Title: Charged multivesicular body protein 1B1 (Chmp1b1) in Mus musculus

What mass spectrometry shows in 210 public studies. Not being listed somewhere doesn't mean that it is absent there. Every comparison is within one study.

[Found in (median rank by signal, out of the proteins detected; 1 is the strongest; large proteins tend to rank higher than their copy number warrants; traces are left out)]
- pancreatic cancer cells: rank 660 of 7100 (1 study)
- microglia: rank 760 of 7000 (5 studies, 510 to 1900)
- immortalized bone marrow-derived macrophages: rank 710 of 3200 (2 studies, 680 to 740)
- pancreas: rank 1100 of 7900 (1 study)
- mast cells: rank 1000 of 6600 (1 study)
- late 1-cell embryo: rank 1000 of 5200 (2 studies)
- thoracic aorta: rank 1300 of 7900 (1 study)
- muscle: rank 940 of 3500 (1 study)
- lung tumor: rank 1200 of 5500 (1 study)
- bone marrow: rank 1300 of 5700 (2 studies, 1200 to 1300)
- bone marrow inflammatory monocytes: rank 1400 of 6700 (1 study)
- cultured microglia: rank 1500 of 7000 (1 study)
- spleen B cells: rank 1400 of 5900 (2 studies, 1300 to 1400)
- naive CD8+ T cells: rank 1200 of 4700 (2 studies, 760 to 1700)
- Th17 cells: rank 1400 of 6000 (1 study)
- induced regulatory T cells: rank 1100 of 3800 (1 study)
- sublingual gland: rank 1200 of 3900 (1 study)
- spleen: rank 1700 of 7800 (8 studies, middle half 1400 to 2300)
- Hoxb8-FL cells: rank 980 of 2600 (1 study)
- late 2-cell embryo: rank 1400 of 5200 (2 studies, 1300 to 1400)
- thymus: rank 1400 of 5700 (2 studies, 1200 to 1700)
- MII oocytes: rank 1400 of 5200 (2 studies, 1300 to 1500)
- jejunum: rank 1700 of 7600 (2 studies, 1400 to 2100)
- fibroblasts: rank 1800 of 7900 (1 study)
- glomerulus: rank 1300 of 4200 (3 studies, 1000 to 1800)
- T-cell blasts: rank 1300 of 4100 (1 study)
- CD4+ T cells: rank 1800 of 7100 (6 studies, 460 to 4100)
- small intestine: rank 1800 of 6900 (1 study)
- spinal cord macrophages: rank 2000 of 8400 (1 study)
- intestine: rank 2000 of 7600 (3 studies, 1400 to 2300)
- lung: rank 1800 of 6300 (9 studies, middle half 1400 to 2300)
- blood basophils: rank 1400 of 3700 (1 study)
- preosteoclasts: rank 1800 of 5600 (1 study)
- visceral adipose tissue: rank 1900 of 6300 (2 studies, 1700 to 2100)
- submandibular gland: rank 1500 of 3900 (1 study)
- stomach: rank 2300 of 8000 (2 studies, 2000 to 2600)
- colon: rank 2000 of 6100 (6 studies, 840 to 3600)
- proximal colon: rank 2000 of 5900 (1 study)
- prostate: rank 1400 of 3100 (2 studies, 1100 to 1700)
- natural killer cells: rank 1700 of 4600 (2 studies, 1600 to 1900)
- intestinal epithelial cells: rank 2200 of 7300 (1 study)
- cardiomyocytes: rank 2000 of 5800 (2 studies)
- T cells: rank 2100 of 6100 (3 studies, 990 to 3100)
- BV-2 cells: rank 2100 of 6200 (3 studies, 2000 to 3000)
- distal colon: rank 2100 of 6000 (1 study)
- blood myeloid cells: rank 2100 of 6000 (1 study)
- lymph node T cells: rank 2300 of 7000 (1 study)
- lens: rank 1600 of 3100 (2 studies, 1200 to 1900)
- lens fiber cells: rank 1400 of 2300 (1 study)
- skeletal muscle: rank 2200 of 6100 (2 studies, 2200 to 2300)
- bone marrow monocytes: rank 1800 of 4100 (1 study)
- embryonic fibroblasts: rank 2400 of 6900 (6 studies, 1600 to 3900)
- IMG microglial cells: rank 2600 of 7700 (2 studies, 1900 to 3300)
- B16 cells: rank 2200 of 5600 (1 study)
- astrocytes: rank 2300 of 6200 (1 study)
- aorta: rank 2000 of 4600 (2 studies)
- bone marrow-derived macrophages: rank 2400 of 6300 (6 studies, 1200 to 5300)
- NIH-3T3 cells: rank 2500 of 6800 (3 studies, 2100 to 3600)
- CD8 T cells: rank 2600 of 7100 (7 studies, 430 to 4100)
- pancreatic islets: rank 2900 of 8500 (2 studies, 2200 to 3500)
- heart: rank 2100 of 4500 (8 studies, middle half 1600 to 2500)
- cortical thymic epithelial cells: rank 1700 of 2900 (1 study)
- skin fibroblasts: rank 2300 of 5400 (1 study)
- cortical GFP-negative cells: rank 1800 of 3200 (1 study)
- LLC cells: rank 2400 of 5500 (1 study)
- pancreatic epithelial cells: rank 2300 of 5400 (1 study)
- kidney: rank 2600 of 6700 (9 studies, middle half 2400 to 3100)
- blastocyst: rank 2300 of 5200 (2 studies, 1900 to 2800)
- soleus muscle: rank 2200 of 4700 (2 studies, 1900 to 2500)
- testis: rank 2900 of 7900 (2 studies, 2600 to 3100)
- subcutaneous adipose tissue: rank 2600 of 6200 (2 studies, 2500 to 2700)
- ileum: rank 2600 of 6100 (1 study)
- liver: rank 2500 of 5700 (29 studies, middle half 2100 to 3100)
- cortical neurons: rank 2800 of 7000 (2 studies, 2800 to 2900)
- cerebral cortex: rank 3000 of 7700 (2 studies, 2700 to 3200)
- spermatogonia: rank 2900 of 7300 (1 study)
- heart left ventricle: rank 2400 of 4700 (2 studies, 2300 to 2500)
- liver sinusoidal endothelial cells: rank 2900 of 6500 (1 study)
- retina: rank 2800 of 5900 (2 studies, 1700 to 3900)
- lung neutrophils: rank 2300 of 4200 (1 study)
- cardiac outflow tract: rank 2900 of 6200 (1 study)
- gonadal white adipocytes: rank 3200 of 7600 (1 study)
- embryonic stem cells: rank 2900 of 6000 (6 studies, 2000 to 4200)
- spermatocytes: rank 3100 of 7000 (1 study)
- brown adipose tissue: rank 3100 of 7000 (2 studies, 2800 to 3400)
- B cells: rank 3100 of 6800 (2 studies, 1200 to 5000)
- hepatocytes: rank 3400 of 7700 (2 studies, 2900 to 3900)
- Th2 cells: rank 3200 of 7100 (1 study)
- brain: rank 3200 of 6900 (9 studies, middle half 2600 to 3500)
- primary neurons: rank 3800 of 9200 (1 study)
- alveolar macrophages: rank 2600 of 4000 (1 study)
- cortical astrocytes: rank 3300 of 6500 (1 study)
- ovary: rank 3100 of 5900 (1 study)
- round spermatids: rank 3400 of 7000 (1 study)
- lung fibroblasts: rank 3500 of 7100 (1 study)
- N9 microglia: rank 3300 of 6300 (1 study)
- gastric epithelial cells: rank 2700 of 4400 (1 study)
- cortico-hippocampal neurons: rank 2600 of 4000 (1 study)
- hippocampus: rank 3500 of 6300 (4 studies, 2000 to 3900)
- cortex: rank 3600 of 6700 (1 study)
- kidney tubules: rank 3700 of 6600 (1 study)
- colon epithelial cells: rank 3500 of 5800 (2 studies, 2500 to 4500)
- NSC-34 cells: rank 3700 of 6300 (1 study)
- pluripotent stem cells: rank 4100 of 7000 (1 study)
- cytotoxic T cells: rank 4000 of 6400 (4 studies, 2600 to 4500)
- Hepa 1-6 cells: rank 4500 of 7800 (1 study)

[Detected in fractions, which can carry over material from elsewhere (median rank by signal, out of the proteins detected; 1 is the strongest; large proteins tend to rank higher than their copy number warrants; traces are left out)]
- T-cell blasts, exosomes: rank 68 of 3100 (1 study)
- T-cell blasts, T-cell immunological synaptosomes: rank 160 of 3300 (1 study)
- cytotoxic T cells, extracellular vesicles: rank 220 of 1500 (1 study)
- MC3T3-E1 cells, matrix vesicles: rank 310 of 1600 (1 study)
- lung, extracellular vesicles: rank 560 of 3600 (1 study)
- bone marrow-derived dendritic cells, phagosomes: rank 600 of 2300 (1 study)
- iKras PDAC cells, OOPS organic phase: rank 670 of 2600 (1 study)
- bone marrow, cytoplasm: rank 1800 of 7300 (1 study)
- bone marrow, membranes: rank 2000 of 8500 (1 study)
- kidney, nuclear extract: rank 1800 of 7200 (1 study)
- liver, nuclear extract: rank 1900 of 6500 (1 study)
- lung, nuclear extract: rank 2100 of 7400 (1 study)
- cerebral cortex, cytosol: rank 2300 of 8200 (1 study)

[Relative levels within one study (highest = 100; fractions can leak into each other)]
- microglia 100, cultured microglia 22, BV-2 cells 9

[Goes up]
- primary B cells from mouse lymph nodes, activated in culture | rapamycin vs no rapamycin, both with anti-IgM + anti-CD40 + IL-4 | 1.7× (n=3)
- membrane fraction of bone marrow cells from INR leukemic mice co-cultured with bone marrow endothelial cells | Compound 27 Elovl1 inhibitor (7 days) vs vehicle | 1.6× (n=3)
- decellularized extracellular matrix of colon from mice | DSS colitis day 80 vs healthy | 1.6× (n=5)
- distal colon of mice | treated vs untreated | 1.8× (n=8)
- hearts of mice | Rbm20-R636Q homozygous (DCM) vs wild type, both given PBS | 1.7× (n=4)
- matrix vesicles isolated from extracellular matrix of MC3T3-E1 mouse osteoblast cultures | day 21 vs day 7 of osteogenic differentiation | 1.6× (n=3)
- right ventricle of mice | Pkp2 conditional knockout vs control | 1.3× (n=5)
- sorted male germ cells from mouse testis | early diplotene vs late pachytene spermatocytes | 1.6× (n=3)
- spleen of C57BL/6J mice | 4 weeks vs 1 week of age | 1.5× (n=10)

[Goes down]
- primary B cells from mouse lymph nodes, activated in culture | LPS + IL-4 stimulation vs naive | 2.3× (n=3)
- CD19+ B cells sorted from lymph nodes of adult C57BL/6 mice | LPS and IL-4 (24 h) vs naive | 2× (n=3)
- B cells purified from lymph nodes of adult C57BL/6 mice | anti-IgM (40 h) vs naive | 2.4× (n=3)
- B cells purified from lymph nodes of adult C57BL/6 mice | anti-IgM + anti-CD40 (40 h) vs naive | 2.9× (n=3)
- B cells purified from lymph nodes of adult C57BL/6 mice | anti-IgM + anti-CD40 + IL-4 (40 h) vs naive | 1.7× (n=3)
- membrane fraction of bone marrow cells from INR leukemic mice cultured ex vivo | methyl beta-cyclodextrin (6 h) vs vehicle | 2.3× (n=3)
- CD8+ T cells from wild-type mice | CD3/CD28 stimulation for 48 h vs not stimulated, Foxk1 knockout | 3.4× (n=4)
- EpCAM+ colonic epithelial cells sorted from distal colon of C57BL/6 mice | wild-type C. rodentium-attached cells (6 dpi) vs uninfected | 2× (n=3)
- EpCAM+ colonic epithelial cells sorted from distal colon of C57BL/6 mice | CRM12 C. rodentium-attached cells (6 dpi) vs uninfected | 1.7× (n=3)
- whole lenses of postnatal day 30 C57BL/6J mice vs whole lenses of postnatal day 1 C57BL/6J mice | postnatal day 30 vs postnatal day 1, wild type | 1.6× (n=3)
- quiescent primary lung fibroblasts from mice, grown to confluence in culture | 32 °C vs 37 °C, both in 350 mOsm/l medium | 1.5× (n=2)
- superior mesenteric artery of 14-week-old mice | smooth muscle-specific LRP1 knockout vs wild type | quantified only in wild type (n=4)

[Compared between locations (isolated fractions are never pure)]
- Mus musculus | Lgr5-high cells vs Lgr5-low cells | 1.5× lower (n=12)
- Mus musculus T-cell blasts | TIS vs parental cell lysate | 28× higher (n=3)
- Mus musculus T-cell blasts | exosomes vs parental cell lysate | 91× higher (n=3)
- Mus musculus T-cell blasts | TIS vs parental cell lysate | 260× higher (n=3)
- Mus musculus T-cell blasts | exosomes vs parental cell lysate | 16× higher (n=3)
- Mus musculus T-cell blasts | CD8+ vs CD4+ T-cell blast lysate | 2.8× lower (n=3)
- Mus musculus | thymus vs spleen | 1.7× higher (n=3)